## GOLGA3 – Golgin A3 in Macaca fascicularis [A0A2K5UGS7]

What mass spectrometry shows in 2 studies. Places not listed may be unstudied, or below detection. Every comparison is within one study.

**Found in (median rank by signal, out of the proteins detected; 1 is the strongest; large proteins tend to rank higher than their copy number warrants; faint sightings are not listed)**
  cerebral cortex; no. 2300 of 5300 (1 study)
  spinal cord; no. 2700 of 5200 (1 study)

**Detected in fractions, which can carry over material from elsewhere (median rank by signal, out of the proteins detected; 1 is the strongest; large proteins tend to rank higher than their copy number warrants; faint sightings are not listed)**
  cerebral cortex, synaptosomes; no. 2200 of 7900 (1 study)